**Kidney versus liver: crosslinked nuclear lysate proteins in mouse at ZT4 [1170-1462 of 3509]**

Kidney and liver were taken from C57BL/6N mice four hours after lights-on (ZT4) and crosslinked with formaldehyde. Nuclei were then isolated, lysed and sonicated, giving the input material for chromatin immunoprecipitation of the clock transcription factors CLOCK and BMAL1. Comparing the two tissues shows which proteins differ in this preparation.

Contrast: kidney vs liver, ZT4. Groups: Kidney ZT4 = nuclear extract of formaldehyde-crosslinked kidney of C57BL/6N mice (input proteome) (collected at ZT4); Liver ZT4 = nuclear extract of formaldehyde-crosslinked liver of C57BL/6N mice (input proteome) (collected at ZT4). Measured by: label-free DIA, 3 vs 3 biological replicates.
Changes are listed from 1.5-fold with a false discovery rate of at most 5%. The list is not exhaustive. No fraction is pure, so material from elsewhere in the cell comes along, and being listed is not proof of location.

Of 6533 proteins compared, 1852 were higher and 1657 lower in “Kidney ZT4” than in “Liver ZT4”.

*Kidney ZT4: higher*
Pter: 3.8x, q=1e-05; Egfl7: 3.8x, q=0.002; Ggact: 3.8x, q=3e-05; Acyp1: 3.8x, q=0.0008; Polr2l: 3.8x, q=0.0001; Lamtor1: 3.7x, q=0.0006; Itgav: 3.7x, q=0.0001; Brk1: 3.7x, q=7e-05; Acot8: 3.7x, q=2e-05; Pdlim7: 3.7x, q=0.0002; MLV-related proviral Env polyprotein (P10404): 3.7x, q=0.001; Akr1b8: 3.7x, q=6e-05; Lzic: 3.7x, q=0.0007; Add1: 3.7x, q=4e-05; Impa1: 3.7x, q=0.0001; Tbc1d23: 3.7x, q=0.009; Ift22: 3.7x, q=0.01; Atp23: 3.7x, q=0.0002; Afm: 3.7x, q=0.0006; Crtap: 3.7x, q=0.0001; Chmp6: 3.7x, q=0.0003; Fam13a: 3.6x, q=0.0003.
Vti1a: 3.6x, q=0.0002; Vegfa: 3.6x, q=0.0007; Tor3a: 3.6x, q=0.0003; Ciapin1: 3.6x, q=2e-05; Smap1: 3.6x, q=3e-05; Ube2v1: 3.6x, q=0.0005; Nap1l1: 3.6x, q=5e-05; Apoa2: 3.6x, q=5e-05; Stx6: 3.6x, q=0.001; Chmp4b: 3.6x, q=0.0004; Pabir1: 3.6x, q=0.001; Ndufb8: 3.6x, q=5e-05; Ca2: 3.6x, q=0.006; Rimoc1: 3.6x, q=0.0002; Adprh: 3.6x, q=0.01; Podn: 3.6x, q=0.0005; Fbn1: 3.6x, q=0.01; Pacsin2: 3.6x, q=4e-05; Ube2v2: 3.6x, q=0.0002; Col1a1: 3.6x, q=0.01; Irag1: 3.6x, q=0.0008; Ndrg3: 3.6x, q=2e-05.
Itgb1: 3.6x, q=0.0004; Arhgdib: 3.6x, q=0.0001; Arl2: 3.6x, q=0.0003; Trip10: 3.6x, q=6e-05; Phactr4: 3.5x, q=4e-05; Rwdd4: 3.5x, q=0.0003; Cfp: 3.5x, q=0.0007; Sri: 3.5x, q=0.0001; Txnl4a: 3.5x, q=0.0004; Tpm3: 3.5x, q=0.0005; Gga2: 3.5x, q=6e-05; Dynlrb1: 3.5x, q=0.0005; Pcmt1: 3.5x, q=5e-05; Igkc: 3.5x, q=0.003; Kng1: 3.5x, q=5e-05; Fam3a: 3.5x, q=0.0009; Myo6: 3.5x, q=0.002; H2-Ab1: 3.5x, q=0.0002; Ltbp4: 3.5x, q=0.0007; Iap: 3.5x, q=0.005; Dcun1d2: 3.5x, q=0.0004; Relb: 3.5x, q=0.005.
Tmem176b: 3.5x, q=0.0003; Snx3: 3.5x, q=6e-05; Niban2: 3.5x, q=0.01; Gns: 3.4x, q=0.0009; Auh: 3.4x, q=8e-06; Reep5: 3.4x, q=0.0001; Ehd1: 3.4x, q=4e-05; Myl9: 3.4x, q=0.0003; Gipc1: 3.4x, q=7e-05; Pak2: 3.4x, q=2e-05; Cnnm4: 3.4x, q=0.01; Rnf181: 3.4x, q=9e-05; Tsnax: 3.4x, q=0.0008; Parva: 3.4x, q=7e-05; Snx8: 3.4x, q=8e-05; Lgmn: 3.4x, q=0.0002; Vamp8: 3.4x, q=6e-05; Lamb2: 3.4x, q=0.0002; Lims1: 3.4x, q=4e-05; Cd5l: 3.4x, q=0.007; Idh3g: 3.4x, q=1e-05; Tpk1: 3.4x, q=0.0002.
Sike1: 3.3x, q=0.0001; Acmsd: 3.3x, q=7e-05; Cnpy4: 3.3x, q=0.0001; Isoc2b: 3.3x, q=0.0003; Cetn2: 3.3x, q=0.002; Col18a1: 3.3x, q=0.0004; Nectin3: 3.3x, q=0.001; Ube2k: 3.3x, q=5e-05; Them6: 3.3x, q=0.005; Lamtor5: 3.3x, q=0.0004; Hba-a1: 3.3x, q=0.0007; Nceh1: 3.3x, q=0.002; Cyp7b1: 3.3x, q=0.003; Clec11a: 3.3x, q=0.005; Ccdc91: 3.3x, q=0.0002; Cab39l: 3.3x, q=7e-05; Tpmt: 3.3x, q=3e-05; Chp1: 3.3x, q=0.0009; Myo5b: 3.3x, q=0.0007; Grsf1: 3.3x, q=4e-05; Pdlim4: 3.3x, q=6e-05; Cript: 3.3x, q=0.0008.
Gsta4: 3.3x, q=0.0003; Adam17: 3.3x, q=0.0003; Pdhb: 3.3x, q=3e-05; Ywhaq: 3.3x, q=0.0001; Gpm6a: 3.3x, q=0.008; Acy1: 3.3x, q=0.0001; Mlf2: 3.3x, q=0.0002; Mecp2: 3.2x, q=5e-05; Get4: 3.2x, q=0.0002; Xpnpep1: 3.2x, q=0.002; Wars2: 3.2x, q=0.0002; Ighm: 3.2x, q=0.005; 2410002F23Rik: 3.2x, q=0.006; Add3: 3.2x, q=0.0002; Rab11b: 3.2x, q=0.0001; Col1a2: 3.2x, q=0.004; Serpina1c: 3.2x, q=0.0009; Sptbn1: 3.2x, q=9e-06; Ywhaz: 3.2x, q=0.0001; Ankib1: 3.2x, q=0.0004; Vasp: 3.2x, q=2e-05; Col6a3: 3.2x, q=5e-05.
Lrch4: 3.2x, q=0.001; Bcl7a: 3.2x, q=0.0003; Cab39: 3.2x, q=5e-05; Cndp2: 3.2x, q=4e-05; Sae1: 3.2x, q=0.002; Amdhd2: 3.2x, q=0.0001; Dag1: 3.2x, q=0.0001; Tns1: 3.2x, q=1e-05; Tbc1d10a: 3.2x, q=4e-05; Tmub1: 3.2x, q=0.0005; Ube2r2: 3.2x, q=0.0007; Lin7c: 3.1x, q=8e-05; Pgm3: 3.1x, q=0.0005; Tatdn1: 3.1x, q=0.0006.

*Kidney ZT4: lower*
Tram1: 3.4x, q=0.0007; Magi3: 3.4x, q=0.0003; Pcyt2: 3.4x, q=2e-05; Dera: 3.3x, q=0.002; Srprb: 3.3x, q=9e-05; Erap1: 3.3x, q=0.0001; Fam20a: 3.3x, q=0.0007; Slc25a20: 3.3x, q=0.0003; N4bp2l1: 3.3x, q=0.005; H2-T23: 3.3x, q=0.001; Phkb: 3.3x, q=0.0006; Dgat1: 3.3x, q=0.003; Slc2a2: 3.3x, q=0.0002; Acbd5: 3.3x, q=8e-05; Paxx: 3.3x, q=0.003; Sec61b: 3.3x, q=0.0004; Mgmt: 3.3x, q=0.0002; Rmdn3: 3.3x, q=3e-05; Vcan: 3.3x, q=0.0002; Esrp2: 3.3x, q=0.01; Rpl7l1: 3.3x, q=0.004; Plbd1: 3.3x, q=0.0001; Smoc1: 3.3x, q=0.003; Trpv4: 3.3x, q=0.003; Tmcc1: 3.2x, q=0.009; Cdk12: 3.2x, q=0.0002; Rps6: 3.2x, q=0.002; Glud1: 3.2x, q=1e-05; Mov10: 3.2x, q=0.003; Ints6: 3.2x, q=0.0002.
Hsd3b1: 3.2x, q=0.002; Mocos: 3.2x, q=0.03; Srp72: 3.2x, q=3e-05; Dcaf1: 3.2x, q=0.005; Dhrs1: 3.2x, q=4e-05; Nol10: 3.2x, q=0.001; Trim21: 3.2x, q=0.0002; Aars1: 3.2x, q=4e-05; Cers2: 3.2x, q=0.002; Glt1d1: 3.2x, q=0.0003; Tars3: 3.2x, q=0.002; Adh5: 3.2x, q=0.0002; Magi2: 3.2x, q=4e-05; Mtfp1: 3.1x, q=0.0005; Bco2: 3.1x, q=0.02; Sgpl1: 3.1x, q=0.002; Akt2: 3.1x, q=0.0002; Ces2e: 3.1x, q=0.0003; Txndc15: 3.1x, q=0.0002; Tcea3: 3.1x, q=0.0006; Ugt2b1: 3.1x, q=0.002; Ddx39a: 3.1x, q=6e-05; Tapbp: 3.1x, q=8e-05; Acly: 3.1x, q=0.001; Acss2: 3.1x, q=0.0006; Kctd9: 3.1x, q=0.0003; Celf2: 3x, q=0.003; Abcc2: 3x, q=0.003; Wdr43: 3x, q=0.001; Nadk: 3x, q=0.0004.
Irgm1: 3x, q=0.0003; Pdcd11: 3x, q=0.003; Lars1: 3x, q=0.0009; Acsl4: 3x, q=0.003; Ceacam2: 3x, q=0.003; Slc26a1: 3x, q=0.0005; Xrn2: 3x, q=0.0002; Fam83h: 3x, q=0.0001; Ddt: 3x, q=0.0004; Echdc3: 3x, q=0.0004; Rpl6: 3x, q=0.003; Plec: 3x, q=5e-05; Ell: 3x, q=0.001; Lonp2: 3x, q=0.0008; Nop2: 3x, q=4e-05; Haao: 3x, q=7e-05; Plcg1: 3x, q=0.01; Atl2: 3x, q=0.0003; Bckdhb: 2.9x, q=0.0005; F5: 2.9x, q=0.003; Farsb: 2.9x, q=8e-05; Chd1: 2.9x, q=0.003; Eprs1: 2.9x, q=0.002; Pex5: 2.9x, q=0.0001; Atg7: 2.9x, q=0.01; Srp19: 2.9x, q=0.0005; Mcm2: 2.9x, q=0.01; H6pd: 2.9x, q=0.0003; Dad1: 2.9x, q=0.0002; Mybbp1a: 2.9x, q=0.0005.
Xab2: 2.9x, q=0.0008; Afg2b: 2.9x, q=0.0005; Galt: 2.9x, q=0.0001; Tbc1d24: 2.9x, q=0.01; Tent4b: 2.9x, q=0.004; Irs1: 2.9x, q=0.0005; Ssr3: 2.9x, q=0.001; Ugdh: 2.9x, q=3e-05; Mast3: 2.9x, q=0.006; Rrm1: 2.9x, q=0.001; Fbl: 2.9x, q=0.0003; Nbas: 2.9x, q=0.003; Hsd17b12: 2.9x, q=0.01; Spcs1: 2.9x, q=0.003; Rps2: 2.9x, q=0.0004; Cars1: 2.8x, q=0.0001; Rpl7: 2.8x, q=0.002; Noc2l: 2.8x, q=0.003; Ifit1: 2.8x, q=0.0004; Tapt1: 2.8x, q=0.002; Hm13: 2.8x, q=0.0003; Magix: 2.8x, q=0.0001; Kmo: 2.8x, q=0.008; Nab1: 2.8x, q=0.002; Aass: 2.8x, q=0.0001; Sp110: 2.8x, q=0.0005; Mthfd1: 2.8x, q=0.0001; Rpl7a: 2.8x, q=0.002; Rpl29: 2.8x, q=6e-05; Repin1: 2.8x, q=0.0001.
Magi1: 2.8x, q=0.0002; Cbs: 2.8x, q=0.0007; Eef1g: 2.8x, q=0.0001; Dnpep: 2.8x, q=0.0001; Eif4g1: 2.8x, q=6e-05; Rxra: 2.8x, q=0.0001; Pah: 2.8x, q=0.0001; Nifk: 2.8x, q=0.004; Gchfr: 2.8x, q=0.0001; Ear6: 2.8x, q=0.004; Gpat4: 2.8x, q=0.04; Lsr: 2.8x, q=0.0004; Pitpnb: 2.8x, q=9e-05; Parp10: 2.8x, q=0.0007; Ldah: 2.8x, q=0.0006; Rexo4: 2.8x, q=0.001; Bak1: 2.8x, q=0.02; Srp68: 2.8x, q=0.0004; Aup1: 2.8x, q=5e-05; Proz: 2.8x, q=0.007; Ascc2: 2.8x, q=0.0006; Ampd2: 2.8x, q=0.001; Nfia: 2.8x, q=0.0001; Mia2: 2.8x, q=9e-05; Frem1: 2.7x, q=0.01; Gstt1: 2.7x, q=5e-05; Rnf213: 2.7x, q=0.0001.